Title: Sus scrofa NADH dehydrogenase [ubiquinone] 1 alpha subcomplex subunit 6 (NDUFA6)

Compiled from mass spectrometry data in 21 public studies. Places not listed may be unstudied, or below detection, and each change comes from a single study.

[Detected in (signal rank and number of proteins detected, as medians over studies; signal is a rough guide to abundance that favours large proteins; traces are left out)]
heart left ventricle; no. 250 of 2400 (2 studies, 230 to 270)
heart; no. 460 of 2400 (1 study)
sperm; no. 470 of 1800 (1 study)
sperm; no. 480 of 1700 (1 study)
cerebral cortex; no. 980 of 4600 (1 study)
skeletal muscle; no. 670 of 1900 (2 studies, 490 to 840)
longissimus dorsi muscle; no. 1200 of 5100 (1 study)
granulosa cells; no. 950 of 3100 (1 study)
anterior pituitary cells; no. 1400 of 6400 (1 study)
glomerulus; no. 670 of 1400 (1 study)
caudate nucleus; no. 1300 of 5100 (1 study)
kidney; no. 1100 of 3300 (1 study)
liver; no. 1500 of 5600 (1 study)
pancreas; no. 1800 of 6500 (2 studies, 1100 to 2400)
pancreatic ductal organoids; no. 2600 of 8300 (1 study)
jejunum; no. 1700 of 3500 (1 study)
proximal colon; no. 1700 of 3500 (1 study)
airway leukocytes; no. 1500 of 2400 (1 study)
stomach pylorus; no. 1700 of 3000 (1 study)
lung; no. 2100 of 4200 (2 studies, 1400 to 2800)
endometrium; no. 2500 of 5100 (1 study)
lung; no. 2400 of 4600 (1 study)
cecum; no. 2100 of 3500 (1 study)
ileum; no. 2100 of 3300 (1 study)

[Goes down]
Duchenne muscular dystrophy model (DMD exon 52 deletion) vs wild type, in skeletal muscle (tibialis cranialis) of 3.5-month-old pigs: 1.8x (n=3)